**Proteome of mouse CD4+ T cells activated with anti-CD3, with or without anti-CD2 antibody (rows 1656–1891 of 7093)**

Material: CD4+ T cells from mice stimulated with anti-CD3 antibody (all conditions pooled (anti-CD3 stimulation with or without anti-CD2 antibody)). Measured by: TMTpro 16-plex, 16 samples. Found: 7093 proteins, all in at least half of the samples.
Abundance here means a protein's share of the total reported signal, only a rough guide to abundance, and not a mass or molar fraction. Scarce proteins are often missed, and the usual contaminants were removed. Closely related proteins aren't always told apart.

rank	gene	name	amount (%)
1656	Nup54	Nuclear pore complex protein Nup54	0.018
1657	Hsd17b12	Very-long-chain 3-oxoacyl-CoA reductase	0.018
1658	Rab27a	Ras-related protein Rab-27A	0.018
1659	Ywhaq	14-3-3 protein theta	0.018
1660	Rhof	Rho-related GTP-binding protein RhoF	0.018
1661	Ccdc47	PAT complex subunit CCDC47	0.018
1662	Tp53bp1	TP53-binding protein 1	0.018
1663	Dync1i2	Cytoplasmic dynein 1 intermediate chain 2	0.018
1664	Gps1	COP9 signalosome complex subunit 1	0.018
1665	Wdr82	WD repeat-containing protein 82	0.018
1666	Idi1	Isopentenyl-diphosphate Delta-isomerase 1	0.018
1667	QNG1	Queuosine 5'-phosphate N-glycosylase/hydrolase	0.017
1668	Sec63	Translocation protein SEC63 homolog	0.017
1669	Ptcd3	Small ribosomal subunit protein mS39	0.017
1670	Arid4a	AT-rich interactive domain-containing protein 4A	0.017
1671	Tars2	Threonine--tRNA ligase, mitochondrial	0.017
1672	Tuba1c	Tubulin alpha-1C chain	0.017
1673	Actr1a	Alpha-centractin	0.017
1674	Sec24b	SEC24 homolog B, COPII coat complex component	0.017
1675	Ugp2	UTP--glucose-1-phosphate uridylyltransferase	0.017
1676	G3bp2	Ras GTPase-activating protein-binding protein 2	0.017
1677	Dtymk	Thymidylate kinase	0.017
1678	Mia2	Melanoma inhibitory activity protein 2	0.017
1679	Rprd2	Regulation of nuclear pre-mRNA domain-containing protein 2	0.017
1680	Iap	IgE-binding protein	0.017
1681	Apmap	Adipocyte plasma membrane-associated protein	0.017
1682	Slc25a24	Mitochondrial adenyl nucleotide antiporter SLC25A24	0.017
1683	Ywhab	14-3-3 protein beta/alpha	0.017
1684	Arhgap15	Rho GTPase-activating protein 15	0.017
1685	Tsn	Translin	0.017
1686	Dhrs1	Dehydrogenase/reductase SDR family member 1	0.017
1687	Synrg	Synergin gamma	0.017
1688	Sms	Spermine synthase	0.017
1689	Rab1b	Ras-related protein Rab-1B	0.017
1690	Ppp1r7	Protein phosphatase 1 regulatory subunit 7	0.017
1691	Tut4	Terminal uridylyltransferase 4	0.017
1692	Map2k3	Dual specificity mitogen-activated protein kinase kinase 3	0.017
1693	Rbm26	RNA-binding protein 26	0.017
1694	Champ1	Chromosome alignment-maintaining phosphoprotein 1	0.017
1695	Jak1	Tyrosine-protein kinase JAK1	0.017
1696	Slu7	Pre-mRNA-splicing factor SLU7	0.017
1697	Asl	Argininosuccinate lyase	0.017
1698	Ppil4	Peptidyl-prolyl cis-trans isomerase-like 4	0.017
1699	Uqcrb	Cytochrome b-c1 complex subunit 7	0.017
1700	Drg2	Developmentally-regulated GTP-binding protein 2	0.017
1701	Prps2	Ribose-phosphate pyrophosphokinase 2	0.017
1702	Parvg	Gamma-parvin	0.017
1703	Ubxn6	UBX domain-containing protein 6	0.017
1704	Taf15	TAF15 RNA polymerase II, TATA box binding protein (TBP)-associated factor	0.017
1705	Calu	Calumenin	0.017
1706	Alad	Delta-aminolevulinic acid dehydratase	0.017
1707	Srsf11	Serine and arginine-rich splicing factor 11	0.017
1708	Virma	Protein virilizer homolog	0.017
1709	Adrm1	Proteasomal ubiquitin receptor ADRM1	0.017
1710	Arfgap2	ADP-ribosylation factor GTPase-activating protein 2	0.017
1711	Rap1a	Ras-related protein Rap-1A	0.017
1712	Exosc7	Exosome complex exonuclease RRP42	0.017
1713	Ncaph	Condensin complex subunit 2	0.017
1714	Mfap1b/Mfap1a	Microfibrillar-associated protein 1B	0.017
1715	Prpf18	Pre-mRNA-splicing factor 18	0.017
1716	Nup37	Nucleoporin Nup37	0.017
1717	Zw10	Centromere/kinetochore protein zw10 homolog	0.017
1718	Hm13	Signal peptide peptidase	0.017
1719	Tial1	Nucleolysin TIAR	0.017
1720	Rrp1b	Ribosomal RNA processing protein 1 homolog B	0.017
1721	Rab3gap2	Rab3 GTPase-activating protein non-catalytic subunit	0.017
1722	Rpp30	Ribonuclease P protein subunit p30	0.017
1723	Srm	Spermidine synthase	0.017
1724	Tbce	Tubulin-specific chaperone E	0.017
1725	Scp2	Sterol carrier protein 2	0.017
1726	Rab10	Ras-related protein Rab-10	0.017
1727	Cstf1	Cleavage stimulation factor subunit 1	0.017
1728	Rps6ka4	Ribosomal protein S6 kinase alpha-4	0.017
1729	Rpl27	Large ribosomal subunit protein eL27	0.017
1730	Gatd3	Glutamine amidotransferase-like class 1 domain-containing protein 3, mitochondrial	0.017
1731	Arhgef7	Rho guanine nucleotide exchange factor 7	0.017
1732	Eloc	Elongin-C	0.017
1733	Hsd17b11	Estradiol 17-beta-dehydrogenase 11	0.017
1734	Stxbp3	Syntaxin-binding protein 3	0.017
1735	Cd48	CD48 antigen	0.017
1736	Akap9	A-kinase anchor protein 9	0.017
1737	Fkbp1a	Peptidyl-prolyl cis-trans isomerase FKBP1A	0.017
1738	Spen	Msx2-interacting protein	0.017
1739	Icam1	Intercellular adhesion molecule 1	0.017
1740	Cbl	E3 ubiquitin-protein ligase CBL	0.017
1741	Mat2b	Methionine adenosyltransferase 2 subunit beta	0.017
1742	Cblb	E3 ubiquitin-protein ligase CBL-B	0.017
1743	Cwc22	Pre-mRNA-splicing factor CWC22 homolog	0.017
1744	Mapk14	Mitogen-activated protein kinase 14	0.017
1745	Sh3bgrl3	SH3 domain-binding glutamic acid-rich-like protein 3	0.017
1746	Zc3h14	Zinc finger CCCH domain-containing protein 14	0.017
1747	Srsf10	Serine/arginine-rich splicing factor 10	0.017
1748	Pura	Transcriptional activator protein Pur-alpha	0.017
1749	Uchl3/Uchl4	Ubiquitin carboxyl-terminal hydrolase isozyme L3	0.017
1750	Ints3	Integrator complex subunit 3	0.017
1751	Thyn1	Thymocyte nuclear protein 1	0.017
1752	Apaf1	Apoptotic protease-activating factor 1	0.017
1753	Ints7	Integrator complex subunit 7	0.017
1754	Chordc1	Cysteine and histidine-rich domain-containing protein 1	0.017
1755	Dcaf8	DDB1- and CUL4-associated factor 8	0.017
1756	Ngly1	Peptide-N(4)-(N-acetyl-beta-glucosaminyl)asparagine amidase	0.017
1757	Sar1b	Small COPII coat GTPase SAR1B	0.016
1758	Vwa8	von Willebrand factor A domain-containing protein 8	0.016
1759	Tecpr1	Tectonin beta-propeller repeat-containing protein 1	0.016
1760	Xpo4	Exportin-4	0.016
1761	Jpt2	Jupiter microtubule associated homolog 2	0.016
1762	Nfatc1	Nuclear factor of activated T-cells, cytoplasmic 1	0.016
1763	Myo1f	Myosin IF	0.016
1764	Abcb1a	ATP-dependent translocase ABCB1	0.016
1765	Psme3	Proteasome activator complex subunit 3	0.016
1766	Acsl4	Long-chain-fatty-acid--CoA ligase 4	0.016
1767	Exoc8	Exocyst complex component 8	0.016
1768	Larp4	La-related protein 4	0.016
1769	Ppp1r10	Serine/threonine-protein phosphatase 1 regulatory subunit 10	0.016
1770	Mettl26	Methyltransferase-like 26	0.016
1771	Thy1	Thy-1 membrane glycoprotein	0.016
1772	Bpnt1	3'(2'),5'-bisphosphate nucleotidase 1	0.016
1773	Lgals9	Galectin-9	0.016
1774	Ppwd1	Peptidylprolyl isomerase domain and WD repeat-containing protein 1	0.016
1775	Ezh2	Histone-lysine N-methyltransferase EZH2	0.016
1776	Pcif1	mRNA (2'-O-methyladenosine-N(6)-)-methyltransferase	0.016
1777	Isoc1	Isochorismatase domain-containing protein 1	0.016
1778	Yy1	Transcriptional repressor protein YY1	0.016
1779	Agfg1	Arf-GAP domain and FG repeat-containing protein 1	0.016
1780	Gbf1	Golgi-specific brefeldin A-resistance guanine nucleotide exchange factor 1	0.016
1781	Polr1b	DNA-directed RNA polymerase I subunit RPA2	0.016
1782	Eif1ax/Eif1a	Eukaryotic translation initiation factor 1A, X-chromosomal	0.016
1783	Pmpca	Mitochondrial-processing peptidase subunit alpha	0.016
1784	Rgs3	Regulator of G-protein signaling 3	0.016
1785	Ndufb5	NADH dehydrogenase [ubiquinone] 1 beta subcomplex subunit 5, mitochondrial	0.016
1786	Chd2	Chromodomain-helicase-DNA-binding protein 2	0.016
1787	Ampd2	AMP deaminase 2	0.016
1788	Mrps35	Small ribosomal subunit protein mS35	0.016
1789	Eif2b4	Translation initiation factor eIF2B subunit delta	0.016
1790	Tcf7	Transcription factor 7	0.016
1791	Nt5c	5'(3')-deoxyribonucleotidase, cytosolic type	0.016
1792	Unc13d	Protein unc-13 homolog D	0.016
1793	Med17	Mediator of RNA polymerase II transcription subunit 17	0.016
1794	Mrps15	Small ribosomal subunit protein uS15m	0.016
1795	Pacs1	Phosphofurin acidic cluster sorting protein 1	0.016
1796	Tent4b	Terminal nucleotidyltransferase 4B	0.016
1797	Psmb7	Proteasome subunit beta type-7	0.016
1798	Dcun1d1	DCN1-like protein 1	0.016
1799	Prkd2	Serine/threonine-protein kinase D2	0.016
1800	Irgm1	Immunity-related GTPase family M protein 1	0.016
1801	Nol8	Nucleolar protein 8	0.016
1802	Ms4a1	B-lymphocyte antigen CD20	0.016
1803	Znf143	Zinc finger protein 143	0.016
1804	Aldh3a2	Aldehyde dehydrogenase family 3 member A2	0.016
1805	Rcc1	Regulator of chromosome condensation	0.016
1806	Znf592	Zinc finger protein 592	0.016
1807	Adam10	Disintegrin and metalloproteinase domain-containing protein 10	0.016
1808	Crip1	Cysteine-rich protein 1	0.016
1809	Riok1	Serine/threonine-protein kinase RIO1	0.016
1810	Kdm1a	Lysine-specific histone demethylase 1A	0.016
1811	Cdkn2aip	CDKN2A-interacting protein	0.016
1812	Cul2	Cullin-2	0.016
1813	Slc25a20	Mitochondrial carnitine/acylcarnitine carrier protein	0.016
1814	Cebpz	CCAAT/enhancer-binding protein zeta	0.016
1815	Fkbp15	FK506-binding protein 15	0.016
1816	Ptpn2	Tyrosine-protein phosphatase non-receptor type 2	0.016
1817	Coro2a	Coronin-2A	0.016
1818	Tbcd	Tubulin-specific chaperone D	0.016
1819	Cpne1	Copine-1	0.016
1820	Preb	Guanine nucleotide-exchange factor SEC12	0.016
1821	Kpna4	Importin subunit alpha-3	0.016
1822	Nelfcd	Negative elongation factor D	0.016
1823	Ubash3b	Ubiquitin-associated and SH3 domain-containing protein B	0.016
1824	Asap1	Arf-GAP with SH3 domain, ANK repeat and PH domain-containing protein 1	0.016
1825	Pip4k2a	Phosphatidylinositol 5-phosphate 4-kinase type-2 alpha	0.016
1826	Pcf11	Pre-mRNA cleavage complex 2 protein Pcf11	0.016
1827	Vps33b	Vacuolar protein sorting-associated protein 33B	0.016
1828	Mrps22	Small ribosomal subunit protein mS22	0.016
1829	Klhdc4	Kelch domain-containing protein 4	0.016
1830	Sgta	Small glutamine-rich tetratricopeptide repeat-containing protein alpha	0.016
1831	Galnt2	Polypeptide N-acetylgalactosaminyltransferase 2	0.016
1832	Ciapin1	Anamorsin	0.016
1833	Tsg101	Tumor susceptibility gene 101 protein	0.016
1834	Gimap1	GTPase IMAP family member 1	0.016
1835	Nbeal2	Neurobeachin-like protein 2	0.016
1836	Gnb1	Guanine nucleotide-binding protein G(I)/G(S)/G(T) subunit beta-1	0.016
1837	Kmt2a	Histone-lysine N-methyltransferase 2A	0.016
1838	Snu13	NHP2-like protein 1	0.016
1839	Madd	MAP kinase-activating death domain protein	0.016
1840	Dctn2	Dynactin subunit 2	0.016
1841	Rbm8a	RNA-binding protein 8A	0.016
1842	Tnip1	TNFAIP3-interacting protein 1	0.016
1843	Eif6	Eukaryotic translation initiation factor 6	0.016
1844	Ube4b	Ubiquitin conjugation factor E4 B	0.016
1845	Sh3glb1	Endophilin-B1	0.016
1846	Phip	PH-interacting protein	0.016
1847	Taok3	Serine/threonine-protein kinase TAO3	0.016
1848	Trbc1	T-cell receptor beta-1 chain C region	0.016
1849	Cd2bp2	CD2 antigen cytoplasmic tail-binding protein 2	0.016
1850	Inpp5b	Type II inositol 1,4,5-trisphosphate 5-phosphatase	0.016
1851	Zc3h4	Zinc finger CCCH domain-containing protein 4	0.016
1852	Glipr2	Golgi-associated plant pathogenesis-related protein 1	0.016
1853	Mettl3	N(6)-adenosine-methyltransferase catalytic subunit METTL3	0.016
1854	Mepce	7SK snRNA methylphosphate capping enzyme	0.016
1855	Pacsin2	Protein kinase C and casein kinase substrate in neurons protein 2	0.016
1856	Prkaa1	5'-AMP-activated protein kinase catalytic subunit alpha-1	0.016
1857	Rragc	Ras-related GTP-binding protein C	0.015
1858	Rbm27	RNA-binding protein 27	0.015
1859	Clasp1	CLIP-associating protein 1	0.015
1860	Ddx39a	ATP-dependent RNA helicase DDX39A	0.015
1861	Zbtb8os	Protein archease	0.015
1862	Ipo4	Importin-4	0.015
1863	Mrpl37	Large ribosomal subunit protein mL37	0.015
1864	Hip1r	Huntingtin-interacting protein 1-related protein	0.015
1865	Kpna2	Importin subunit alpha-1	0.015
1866	Bin1	Myc box-dependent-interacting protein 1	0.015
1867	Gmpr2	GMP reductase 2	0.015
1868	Cytip	Cytohesin-interacting protein	0.015
1869	Chdh	Choline dehydrogenase, mitochondrial	0.015
1870	Focad	Focadhesin	0.015
1871	Sec23a	Protein transport protein Sec23A	0.015
1872	Ddx10	Probable ATP-dependent RNA helicase DDX10	0.015
1873	Rin3	Ras and Rab interactor 3	0.015
1874	Flot2	Flotillin-2	0.015
1875	Sod1	Superoxide dismutase [Cu-Zn]	0.015
1876	Ccdc50	Coiled-coil domain-containing protein 50	0.015
1877	Usp39	Ubiquitin carboxyl-terminal hydrolase 39	0.015
1878	Vapa	Vesicle-associated membrane protein-associated protein A	0.015
1879	Cep135	Centrosomal protein of 135 kDa	0.015
1880	Med1	Mediator of RNA polymerase II transcription subunit 1	0.015
1881	Nbas	Neuroblastoma amplified sequence	0.015
1882	Zbp1	Z-DNA-binding protein 1	0.015
1883	Naca	Nascent polypeptide-associated complex subunit alpha	0.015
1884	Dimt1	Dimethyladenosine transferase	0.015
1885	Wdr26	WD repeat-containing protein 26	0.015
1886	Eml2	Echinoderm microtubule-associated protein-like 2	0.015
1887	Atp6v1h	V-type proton ATPase subunit H	0.015
1888	Wdr76	WD repeat-containing protein 76	0.015
1889	Stap1	Signal-transducing adaptor protein 1	0.015
1890	Mri1	Methylthioribose-1-phosphate isomerase	0.015
1891	Pgam5	Serine/threonine-protein phosphatase PGAM5, mitochondrial	0.015